**Arr3 – Arrestin-C, Mus musculus [Q9EQP6]**

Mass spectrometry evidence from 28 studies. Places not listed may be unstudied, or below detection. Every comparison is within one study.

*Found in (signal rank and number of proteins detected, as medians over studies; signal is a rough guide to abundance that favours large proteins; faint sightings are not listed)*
- cone photoreceptors	no. 62 of 1100 (1 study)
- neural retina	no. 1400 of 6200 (2 studies, 980 to 1800)
- retina	no. 1400 of 4500 (11 studies, middle half 1100 to 1800)
- forearm bone	no. 2300 of 6400 (1 study)
- femur	no. 2300 of 6200 (1 study)
- lung	no. 2600 of 7900 (3 studies, 1400 to 3900)
- calvaria	no. 2300 of 4600 (1 study)
- pelvis	no. 2700 of 6100 (1 study)
- astrocytes	no. 2700 of 6200 (1 study)
- spleen	no. 3300 of 8200 (2 studies, 2000 to 4700)
- colon	no. 2600 of 4800 (1 study)
- stomach	no. 3400 of 7700 (1 study)
- IMG microglial cells	no. 4000 of 8100 (1 study)
- kidney	no. 3500 of 5800 (4 studies, 3200 to 4100)
- intestine	no. 4200 of 8000 (1 study)

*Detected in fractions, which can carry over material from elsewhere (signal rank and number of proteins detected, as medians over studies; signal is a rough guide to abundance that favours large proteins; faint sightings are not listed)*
- retina, membranes	no. 910 of 4200 (1 study)
- bone marrow, cytoplasm	no. 1700 of 7300 (1 study)

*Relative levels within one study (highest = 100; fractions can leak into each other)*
- cone photoreceptors 100, retina 12

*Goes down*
- Usp30 knockout vs wild type, both restimulated with anti-CD3 for 4.5 h [in vitro activated cytotoxic T lymphocytes from mouse, maintained in IL-2]: 2.5x (n=4)
- poly(I:C) (10 µg/ml, 24 h) vs untrained [macrophages differentiated in culture from mouse Hoxb8 progenitors with M-CSF]: 2.5x (n=4)
- homozygous Gpatch11 exon 4 deletion mutant vs wild type [retina of Gpatch11 wild-type and mutant mice, total lysate (input)]: 15x (n=4)
- Oat knockout vs heterozygous [retina of Oat mutant mouse line]: 6.5x (n=4)

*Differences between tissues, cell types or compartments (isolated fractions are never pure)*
- outer nuclear layer vs photoreceptor segments, in control mice [Mus musculus]: 2.2x lower (n=6)